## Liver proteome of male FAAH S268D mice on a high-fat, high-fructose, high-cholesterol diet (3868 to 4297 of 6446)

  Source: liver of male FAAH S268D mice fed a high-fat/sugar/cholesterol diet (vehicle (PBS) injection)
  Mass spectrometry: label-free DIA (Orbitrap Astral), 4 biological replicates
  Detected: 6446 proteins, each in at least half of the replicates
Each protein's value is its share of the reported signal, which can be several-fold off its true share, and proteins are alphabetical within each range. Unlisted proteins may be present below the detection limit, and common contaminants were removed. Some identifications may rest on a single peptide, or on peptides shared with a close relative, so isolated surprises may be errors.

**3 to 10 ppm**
Gene,Name
Aak1,AP2-associated protein kinase 1
Aamp,Angio-associated migratory cell protein
Abcb6,ATP-binding cassette sub-family B member 6
Abhd4,(Lyso)-N-acylphosphatidylethanolamine lipase
Abhd5,1-acylglycerol-3-phosphate O-acyltransferase ABHD5
Ablim1,Actin-binding LIM protein 1
Adap2,Arf-GAP with dual PH domain-containing protein 2
Ahctf1,Protein ELYS
Ak1,Adenylate kinase isoenzyme 1
Akap8,A-kinase anchor protein 8
Alg9,"Alpha-1,2-mannosyltransferase ALG9"
Amy1,Alpha-amylase 1
Arhgap5,Rho GTPase-activating protein 5
Arhgef7,Rho guanine nucleotide exchange factor 7
Arid3b,AT-rich interactive domain-containing protein 3B
Arvcf,Splicing regulator ARVCF
Asah2,Neutral ceramidase
Asb13,Ankyrin repeat and SOCS box protein 13
Ascc1,Activating signal cointegrator 1 complex subunit 1
Ascc3,Activating signal cointegrator 1 complex subunit 3
Atg5,Autophagy protein 5
Atpaf1,ATP synthase mitochondrial F1 complex assembly factor 1
Aven,Cell death regulator Aven
B1ARW8,Uncharacterized protein C1orf122 homolog
B4galnt1,"Beta-1,4 N-acetylgalactosaminyltransferase 1"
Bacc1,BPTF-associated chromatin complex component 1
Bag4,BAG family molecular chaperone regulator 4
Bak1,Bcl-2 homologous antagonist/killer
Bcam,Basal cell adhesion molecule
Bcas3,BCAS3 microtubule associated cell migration factor
Bcl7b,B-cell CLL/lymphoma 7 protein family member B
Becn1,Beclin-1
Bin2,Bridging integrator 2
Birc6,Dual E2 ubiquitin-conjugating enzyme/E3 ubiquitin-protein ligase BIRC6
Bloc1s4,Biogenesis of lysosome-related organelles complex 1 subunit 4
Bloc1s5,Biogenesis of lysosome-related organelles complex 1 subunit 5
Borcs5,BLOC-1-related complex subunit 5
Brap,BRCA1-associated protein
Brd4,Bromodomain-containing protein 4
C1galt1,Glycoprotein-N-acetylgalactosamine 3-beta-galactosyltransferase 1
C1qc,Complement C1q subcomponent subunit C
C7,Complement component C7
Cacul1,CDK2-associated and cullin domain-containing protein 1
Camp,Cathelicidin antimicrobial peptide
Cbx5,Chromobox protein homolog 5
Ccdc12,Coiled-coil domain-containing protein 12
Ccdc127,Coiled-coil domain-containing protein 127
Ccdc167,Coiled-coil domain-containing protein 167
Ccdc50,Coiled-coil domain-containing protein 50
Ccdc90b,"Coiled-coil domain-containing protein 90B, mitochondrial"
Ccny,Cyclin-Y
Cd300lg,CMRF35-like molecule 9
Cd74,H-2 class II histocompatibility antigen gamma chain
Cd99l2,CD99 antigen-like protein 2
Cdc40,Pre-mRNA-processing factor 17
Cdh5,Cadherin-5
Cdk6,Cyclin-dependent kinase 6
Cdkn1b,Cyclin-dependent kinase inhibitor 1B
Ces2b,Carboxylic ester hydrolase
Cfap20,Cilia- and flagella-associated protein 20
Chchd5,Coiled-coil-helix-coiled-coil-helix domain-containing protein 5
Chchd7,Coiled-coil-helix-coiled-coil-helix domain-containing protein 7
Chm,Rab proteins geranylgeranyltransferase component A 1
Churc1,Protein Churchill
Clasp2,CLIP-associating protein 2
Clptm1l,Lipid scramblase CLPTM1L
Cmc4,Cx9C motif-containing protein 4
Cmtr1,Cap-specific mRNA (nucleoside-2'-O-)-methyltransferase 1
Cnot2,CCR4-NOT transcription complex subunit 2
Cnot9,CCR4-NOT transcription complex subunit 9
Cnpy4,Protein canopy homolog 4
Cog7,Conserved oligomeric Golgi complex subunit 7
Commd10,COMM domain-containing protein 10
Commd9,COMM domain-containing protein 9
Cops7b,COP9 signalosome complex subunit 7b
Cox19,Cytochrome c oxidase assembly protein COX19
Cox7a1,"Cytochrome c oxidase subunit 7A1, mitochondrial"
Cpeb2,Cytoplasmic polyadenylation element-binding protein 2
Cpsf1,Cleavage and polyadenylation specificity factor subunit 1
Cpsf2,Cleavage and polyadenylation specificity factor subunit 2
Cpsf3,Cleavage and polyadenylation specificity factor subunit 3
Creb1,Cyclic AMP-responsive element-binding protein 1
Crlf3,Cytokine receptor-like factor 3
Crls1,Cardiolipin synthase (CMP-forming)
Crnkl1,Crooked neck-like protein 1
Csf1r,Macrophage colony-stimulating factor 1 receptor
Csnk2a2,Casein kinase II subunit alpha'
Ctbs,Di-N-acetylchitobiase
Ctso,Cathepsin O
Cul4b,Cullin-4B
Cwc22,Pre-mRNA-splicing factor CWC22 homolog
Cybb,NADPH oxidase 2
Cyp2b9,Cytochrome P450 2B9
D3Ertd751e,UPF0462 protein C4orf33 homolog
Daam1,Disheveled-associated activator of morphogenesis 1
Dars2,"Aspartate--tRNA ligase, mitochondrial"
Dffa,DNA fragmentation factor subunit alpha
Diaph2,Protein diaphanous homolog 2
Dip2c,Disco interacting protein 2 homolog C
Dis3,Exosome complex exonuclease RRP44
Dlgap4,Disks large-associated protein 4
Dmtn,Dematin
Dnlz,DNL-type zinc finger protein
Dock2,Dedicator of cytokinesis protein 2
Dpp9,Dipeptidyl peptidase 9
Dus3l,tRNA-dihydrouridine(47) synthase [NAD(P)(+)]-like
Dynlt3,Dynein light chain Tctex-type 3
Ear6,Ear6 protein
Elovl1,Very long chain fatty acid elongase 1
Elp2,Elongator complex protein 2
Entpd1,Ectonucleoside triphosphate diphosphohydrolase 1
Epb41l3,Band 4.1-like protein 3
Ergic2,Endoplasmic reticulum-Golgi intermediate compartment protein 2
Erlec1,Endoplasmic reticulum lectin 1
Exoc1,Exocyst complex component 1
Exoc5,Exocyst complex component 5
Exosc1,Exosome complex component CSL4
Exosc7,Exosome complex exonuclease RRP42
F7,Coagulation factor VII
Fam83h,Protein FAM83H
Fen1,Flap endonuclease 1
Fitm2,Acyl-coenzyme A diphosphatase FITM2
Fmc1,Protein FMC1 homolog
Fundc2,FUN14 domain-containing protein 2
Fyttd1,UAP56-interacting factor
Gabarapl2,Gamma-aminobutyric acid receptor-associated protein-like 2
Galnt2,Polypeptide N-acetylgalactosaminyltransferase 2
Gatc,"Glutamyl-tRNA(Gln) amidotransferase subunit C, mitochondrial"
Gcc2,GRIP and coiled-coil domain-containing protein 2
Ghr,Growth hormone receptor
Glmn,Glomulin
Gls,"Glutaminase kidney isoform, mitochondrial"
Gorasp1,Golgi reassembly-stacking protein 1
Gosr1,Golgi SNAP receptor complex member 1
Gpat3,Glycerol-3-phosphate acyltransferase 3
Gpr61,G-protein coupled receptor 61
Gtf2f2,General transcription factor IIF subunit 2
Gypc,Glycophorin-C
H2-T23,"H-2 class I histocompatibility antigen, D-37 alpha chain"
Heatr1,HEAT repeat-containing protein 1
Heatr3,HEAT repeat-containing protein 3
Hk3,Hexokinase-3
Hltf,Helicase-like transcription factor
Hopx,Homeodomain-only protein
Hspa14,Heat shock 70 kDa protein 14
Ifi30,Gamma-interferon-inducible lysosomal thiol reductase
Igkv12-44,Immunoglobulin kappa variable 12-44
Igkv6-13,Immunoglobulin kappa variable 6-13
Igkv6-23,Immunoglobulin kappa variable 6-23
Il6st,Interleukin-6 receptor subunit beta
Inf2,Inverted formin-2
Inpp5k,Inositol polyphosphate 5-phosphatase K
Irgm2,Immunity-related GTPase family M protein 2
Itch,E3 ubiquitin-protein ligase Itchy
Itfg1,T-cell immunomodulatory protein
Itgb2,Integrin beta-2
Kcmf1,E3 ubiquitin-protein ligase KCMF1
Khdc4,KH homology domain-containing protein 4
Khdrbs3,"KH domain-containing, RNA-binding, signal transduction-associated protein 3"
Kiaa2013,Uncharacterized protein KIAA2013
Kif21a,Kinesin-like protein KIF21A
Klhdc7a,Kelch domain-containing protein 7A
Klhl25,Kelch-like protein 25
Krt7,"Keratin, type II cytoskeletal 7"
Krtcap2,Dolichyl-diphosphooligosaccharide--protein glycosyltransferase subunit KCP2
Kti12,Protein KTI12 homolog
Lage3,EKC/KEOPS complex subunit Lage3
Lemd2,LEM domain-containing protein 2
Lipt1,"Lipoyl amidotransferase LIPT1, mitochondrial"
Lpin1,Phosphatidate phosphatase LPIN1
Lsg1,Large subunit GTPase 1 homolog
Lsm14a,Protein LSM14 homolog A
Lsm2,U6 snRNA-associated Sm-like protein LSm2
Lsp1,Lymphocyte-specific protein 1
Lyrm7,Complex III assembly factor LYRM7
Lyve1,Lymphatic vessel endothelial hyaluronic acid receptor 1
Macroh2a2,Core histone macro-H2A.2
Marchf6,E3 ubiquitin-protein ligase MARCHF6
Masp1,Mannan-binding lectin serine protease 1
Mbnl2,Muscleblind-like protein 2
Mboat7,Membrane-bound acylglycerophosphatidylinositol O-acyltransferase MBOAT7
Mepce,7SK snRNA methylphosphate capping enzyme
Met,Hepatocyte growth factor receptor
Metap1d,"Methionine aminopeptidase 1D, mitochondrial"
Mkrn2,E3 ubiquitin-protein ligase makorin-2
Mms19,MMS19 nucleotide excision repair protein homolog
Morf4l1,Mortality factor 4-like protein 1
Mpv17,Mitochondrial inner membrane protein Mpv17
Mrpl51,Large ribosomal subunit protein mL51
Msr1,Macrophage scavenger receptor types I and II
Mtm1,Myotubularin
Mtmr9,Myotubularin-related protein 9
Mtpap,"Poly(A) RNA polymerase, mitochondrial"
Mul1,Mitochondrial ubiquitin ligase activator of NFKB 1
Mvb12a,Multivesicular body subunit 12A
Myadm,Myeloid-associated differentiation marker
Myd88,Myeloid differentiation primary response protein MyD88
Myh4,Myosin-4
Myo1d,Unconventional myosin-Id
Myof,Myoferlin
Myorg,Myogenesis-regulating glycosidase
N4bp2l1,NEDD4-binding protein 2-like 1
Naa16,"N-alpha-acetyltransferase 16, NatA auxiliary subunit"
Naa30,N-alpha-acetyltransferase 30
Ncoa5,Nuclear receptor coactivator 5
Ndst1,Bifunctional heparan sulfate N-deacetylase/N-sulfotransferase 1
Necap2,Adaptin ear-binding coat-associated protein 2
Nedd1,Protein NEDD1
Nedd4l,E3 ubiquitin-protein ligase NEDD4-like
Nelfa,Negative elongation factor A
Nelfb,Negative elongation factor B
Nelfe,Negative elongation factor E
Nfkbib,NF-kappa-B inhibitor beta
Nfyc,Nuclear transcription factor Y subunit gamma
Ngef,Ephexin-1
Nisch,Nischarin
Nmd3,60S ribosomal export protein NMD3
Npl,N-acetylneuraminate lyase
Nrbf2,Nuclear receptor-binding factor 2
Nrbp2,Nuclear receptor-binding protein 2
Nudcd3,NudC domain-containing protein 3
Nudt3,Diphosphoinositol polyphosphate phosphohydrolase 1
Nup43,Nucleoporin Nup43
Nup58,Nucleoporin p58/p45
Nup85,Nuclear pore complex protein Nup85
Oard1,ADP-ribose glycohydrolase OARD1
Oasl1,2'-5'-oligoadenylate synthase-like protein 1
Ogn,Mimecan
Oma1,"Metalloendopeptidase OMA1, mitochondrial"
Osbpl11,Oxysterol-binding protein-related protein 11
P04945,Ig kappa chain V-VI region NQ2-6.1
Pank1,Pantothenate kinase 1
Papss1,Bifunctional 3'-phosphoadenosine 5'-phosphosulfate synthase 1
Pard3,Partitioning defective 3 homolog
Pard6b,Partitioning defective 6 homolog beta
Parp4,Protein mono-ADP-ribosyltransferase PARP4
Pawr,PRKC apoptosis WT1 regulator protein
Pbdc1,Protein PBDC1
Pck2,"Phosphoenolpyruvate carboxykinase [GTP], mitochondrial"
Pdcd2,Programmed cell death protein 2
Pdcl3,Phosducin-like protein 3
Pdrg1,p53 and DNA damage-regulated protein 1
Pds5b,Sister chromatid cohesion protein PDS5 homolog B
Pdzd11,PDZ domain-containing protein 11
Pdzd7,PDZ domain-containing protein 7
Pecam1,Platelet endothelial cell adhesion molecule
Pes1,Pescadillo homolog
Pex13,Peroxisomal membrane protein PEX13
Pgam2,Phosphoglycerate mutase 2
Pgap1,GPI inositol-deacylase
Phospho1,Phosphoethanolamine/phosphocholine phosphatase
Phykpl,5-phosphohydroxy-L-lysine phospho-lyase
Pi4k2a,Phosphatidylinositol 4-kinase type 2-alpha
Pigt,GPI-anchor transamidase component PIGT
Pik3c3,Phosphatidylinositol 3-kinase catalytic subunit type 3
Pip4k2c,Phosphatidylinositol 5-phosphate 4-kinase type-2 gamma
Pip4p2,"Type 2 phosphatidylinositol 4,5-bisphosphate 4-phosphatase"
Pld4,5'-3' exonuclease PLD4
Plekho2,Pleckstrin homology domain-containing family O member 2
Plin4,Perilipin-4
Plin5,Perilipin-5
Plpp1,Phospholipid phosphatase 1
Plrg1,Pleiotropic regulator 1
Plscr3,Phospholipid scramblase 3
Pltp,Phospholipid transfer protein
Polr1d,DNA-directed RNA polymerases I and III subunit RPAC2
Polr2d,DNA-directed RNA polymerase II subunit RPB4
Polr2e,"DNA-directed RNA polymerases I, II, and III subunit RPABC1"
Ppp2r1b,Serine/threonine-protein phosphatase 2A 65 kDa regulatory subunit A beta isoform
Ppp2r5b,Serine/threonine-protein phosphatase 2A 56 kDa regulatory subunit beta isoform
Ppp3cb,Serine/threonine-protein phosphatase 2B catalytic subunit beta isoform
Ppp4c,Serine/threonine-protein phosphatase 4 catalytic subunit
Ppp4r1,Serine/threonine-protein phosphatase 4 regulatory subunit 1
Prkaa1,5'-AMP-activated protein kinase catalytic subunit alpha-1
Prpf31,U4/U6 small nuclear ribonucleoprotein Prp31
Prps2,Ribose-phosphate pyrophosphokinase 2
Psph,Phosphoserine phosphatase
Ptcd2,"Pentatricopeptide repeat-containing protein 2, mitochondrial"
Pten,"Phosphatidylinositol 3,4,5-trisphosphate 3-phosphatase and dual-specificity protein phosphatase PTEN"
Pth1r,Parathyroid hormone/parathyroid hormone-related peptide receptor
Ptp4a1,Protein tyrosine phosphatase type IVA 1
Ptpn1,Tyrosine-protein phosphatase non-receptor type 1
Pus1,Pseudouridylate synthase 1 homolog
Rab33b,Ras-related protein Rab-33B
Rab3ip,Rab-3A-interacting protein
Rab4b,Ras-related protein Rab-4B
Rabep2,Rab GTPase-binding effector protein 2
Rabgap1,Rab GTPase-activating protein 1
Ramac,RNA guanine-N7 methyltransferase activating subunit
Ranbp10,Ran-binding protein 10
Ranbp9,Ran-binding protein 9
Rapgef4,Rap guanine nucleotide exchange factor 4
Rasip1,Ras-interacting protein 1
Rbm26,RNA-binding protein 26
Rcbtb2,RCC1 and BTB domain-containing protein 2
Rcn1,Reticulocalbin-1
Rela,Transcription factor p65
Reps1,RalBP1-associated Eps domain-containing protein 1
Retreg2,Reticulophagy regulator 2
Rfc4,Replication factor C subunit 4
Rimoc1,RAB7A-interacting MON1-CCZ1 complex subunit 1
Ripk1,Receptor-interacting serine/threonine-protein kinase 1
Rnasek,Ribonuclease kappa
Rnf149,E3 ubiquitin-protein ligase RNF149
Rnf187,E3 ubiquitin-protein ligase RNF187
Rpa2,Replication protein A 32 kDa subunit
Rps19bp1,Active regulator of SIRT1
Rps6kb2,Ribosomal protein S6 kinase beta-2
Rptor,Regulatory-associated protein of mTOR
Rpusd3,Mitochondrial mRNA pseudouridine synthase Rpusd3
Rusf1,RUS family member 1
Sbf1,Myotubularin-related protein 5
Scaf11,SR-related CTD-associated factor 11
Sdcbp,Syntenin-1
Sdf4,45 kDa calcium-binding protein
Sdhaf1,"Succinate dehydrogenase assembly factor 1, mitochondrial"
Sdhaf3,"Succinate dehydrogenase assembly factor 3, mitochondrial"
Sdr39u1,Epimerase family protein SDR39U1
Selenos,Selenoprotein S
Serpina10,Protein Z-dependent protease inhibitor
Serpina3m,Serine protease inhibitor A3M
Sh3bgrl2,SH3 domain-binding glutamic acid-rich-like protein 2
Shoc2,Leucine-rich repeat protein SHOC-2
Shroom1,Protein Shroom1
Siae,Sialate O-acetylesterase
Siglec1,Sialoadhesin
Sirt4,"NAD-dependent protein lipoamidase sirtuin-4, mitochondrial"
Slc10a5,Sodium/bile acid cotransporter 5
Slc12a2,Solute carrier family 12 member 2
Slc17a3,
Slc22a7,Solute carrier family 22 member 7
Slc25a32,Solute carrier family 25 member 32
Slc25a44,Solute carrier family 25 member 44
Slc27a4,Long-chain fatty acid transport protein 4
Slc30a1,Proton-coupled zinc antiporter SLC30A1
Slc31a1,High affinity copper uptake protein 1
Slc35a1,CMP-sialic acid transporter
Slc35e1,Solute carrier family 35 member E1
Slc43a1,Large neutral amino acids transporter small subunit 3
Slc9a1,Sodium/hydrogen exchanger 1
Smad2,Mothers against decapentaplegic homolog 2
Smoc1,SPARC-related modular calcium-binding protein 1
Snx7,Sorting nexin-7
Spryd7,SPRY domain-containing protein 7
St3gal4,"CMP-N-acetylneuraminate-beta-galactosamide-alpha-2,3-sialyltransferase 4"
St6gal1,"Beta-galactoside alpha-2,6-sialyltransferase 1"
Stag1,Cohesin subunit SA-1
Stam2,Signal transducing adapter molecule 2
Stap2,Signal-transducing adaptor protein 2
Stat6,Signal transducer and transcription activator 6
Stk38l,Serine/threonine-protein kinase 38-like
Stmn1,Stathmin
Strn,Striatin
Strn4,Striatin-4
Stx17,Syntaxin-17
Sun2,SUN domain-containing protein 2
Swap70,Switch-associated protein 70
Taok1,Serine/threonine-protein kinase TAO1
Tbc1d10a,TBC1 domain family member 10A
Tbc1d17,TBC1 domain family member 17
Tbc1d5,TBC1 domain family member 5
Tbcc,Tubulin-specific chaperone C
Tbce,Tubulin-specific chaperone E
Tbck,TBC domain-containing protein kinase-like protein
Thoc1,THO complex subunit 1
Timm10b,Mitochondrial import inner membrane translocase subunit Tim10 B
Tlcd4,TLC domain-containing protein 4
Tle5,TLE family member 5
Tmem106b,Transmembrane protein 106B
Tmem123,Porimin
Tmem245,Transmembrane protein 245
Tmem63b,Mechanosensitive cation channel TMEM63B
Tmlhe,"Trimethyllysine dioxygenase, mitochondrial"
Tnc,Tenascin
Tnpo3,Transportin-3
Tom1l1,TOM1-like protein 1
Top1mt,"DNA topoisomerase I, mitochondrial"
Tpd52l1,Tumor protein D53
Tra2a,Transformer-2 protein homolog alpha
Trappc2l,Trafficking protein particle complex subunit 2-like protein
Trappc4,Trafficking protein particle complex subunit 4
Trim12c,Tripartite motif-containing 12C
Trim56,E3 ubiquitin-protein ligase TRIM56
Tsc22d3,TSC22 domain family protein 3
Ttc32,Tetratricopeptide repeat protein 32
Ttc4,Tetratricopeptide repeat protein 4
Ttc7a,Tetratricopeptide repeat protein 7A
Ttyh2,Protein tweety homolog 2
Txndc9,Thioredoxin domain-containing protein 9
Ubac1,Ubiquitin-associated domain-containing protein 1
Ube2j1,Ubiquitin-conjugating enzyme E2 J1
Ube3c,Ubiquitin-protein ligase E3C
Ube4b,Ubiquitin conjugation factor E4 B
Ubl7,Ubiquitin-like protein 7
Ubr3,E3 ubiquitin-protein ligase UBR3
Ubxn6,UBX domain-containing protein 6
Ubxn7,UBX domain-containing protein 7
Ugt2b37,UDP-glucuronosyltransferase
Upf2,Regulator of nonsense transcripts 2
Upp1,Uridine phosphorylase 1
Uqcc5,Ubiquinol-cytochrome c reductase complex assembly factor 5
Vma22,Vacuolar ATPase assembly protein VMA22
Vps26c,Vacuolar protein sorting-associated protein 26C
Vps45,Vacuolar protein sorting-associated protein 45
Vps51,Vacuolar protein sorting-associated protein 51 homolog
Wapl,Wings apart-like protein homolog
Washc3,WASH complex subunit 3
Wbp11,WW domain-binding protein 11
Wdr13,WD repeat-containing protein 13
Wdr33,pre-mRNA 3' end processing protein WDR33
Wdr43,WD repeat-containing protein 43
Wdr5,WD repeat-containing protein 5
Wwp2,NEDD4-like E3 ubiquitin-protein ligase WWP2
Xpot,Exportin-T
Xrcc1,DNA repair protein XRCC1
Ybx3,Y-box-binding protein 3
Yif1a,Protein YIF1A
Yif1b,Protein YIF1B
Yipf3,Protein YIPF3
Ythdf2,YTH domain-containing family protein 2
Zcchc8,Zinc finger CCHC domain-containing protein 8
Zdhhc5,Palmitoyltransferase ZDHHC5
Zfand2b,AN1-type zinc finger protein 2B
Zfyve19,Abscission/NoCut checkpoint regulator
Zhx2,Zinc fingers and homeoboxes protein 2
Zhx3,Zinc fingers and homeoboxes protein 3
Zmat2,Zinc finger matrin-type protein 2
Zmym4,Zinc finger MYM-type protein 4
Znfx1,NFX1-type zinc finger-containing protein 1
Zw10,Centromere/kinetochore protein zw10 homolog